Peroxisome proliferator-activated receptor gamma coactivator 1-beta (PPARGC1B) in Homo sapiens

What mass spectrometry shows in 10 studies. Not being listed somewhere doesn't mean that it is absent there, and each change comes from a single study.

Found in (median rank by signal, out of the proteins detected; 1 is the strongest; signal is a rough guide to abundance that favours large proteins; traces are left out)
Merkel cell carcinoma xenograft tumor (Homo sapiens with Mus musculus); no. 6100 of 11000 (1 study)
MIA PaCa-2 cells; no. 5400 of 8600 (1 study)
SW1463 cells; no. 5500 of 8600 (1 study)

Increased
human HEK293T cells | MLN4924 (2 µM, 6 h) vs DMSO | quantified only in MLN4924 6 h (n=3)
human HEK293T cells | MLN4924 (2 µM, 24 h) vs DMSO | quantified only in MLN4924 24 h (n=3)
human HEK293T cells | MG132 vs DMSO in complete medium | 2.1-fold (n=4)
human HEK293T cells | MLN4924 vs DMSO in complete medium | 3.3-fold (n=4)
human HEK293T cells | MG132 vs DMSO in cysteine-free medium | 1.6-fold (n=4)
human HEK293T cells | MLN4924 vs DMSO in cysteine-free medium | 3.1-fold (n=4)

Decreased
human SW1222 colorectal cancer cells | hypoxia vs normoxia, both at pH 7.4 | 2.3-fold (n=3)
human SW1222 colorectal cancer cells | hypoxia vs normoxia, both at pH 6.4 | 3.2-fold (n=3)

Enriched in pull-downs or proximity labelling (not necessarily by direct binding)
anti-FLAG pull-downs from human 293GP cells | FLAG-RSK3 pull-down vs empty FLAG vector pull-down | quantified only in FLAG-RSK3 (n=3)

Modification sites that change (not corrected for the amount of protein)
K653 acetylation (Q86YN6): human HAP1 cells | MS-275 (3 µM, 24 h) vs untreated | 1.7-fold higher (n=3)
S384 phosphorylation (Q86YN6): human PANC-1 pancreatic carcinoma cells | vvDD-IL2 vaccinia virus infection vs mock | 2-fold lower (n=4)
S524 phosphorylation (Q86YN6): human BL-2 Burkitt lymphoma cells | 30 min anti-IgM stimulation vs unstimulated, both with DMSO solvent | 1.4-fold higher (n=2)
S638 phosphorylation (Q86YN6): human HaCaT cells | 10% serum (10 min) vs untreated | 220-fold lower (n=4)
S638 phosphorylation (Q86YN6): human PANC-1 pancreatic carcinoma cells | vvDD-IL2 vaccinia virus infection vs mock | 1.3-fold lower (n=4)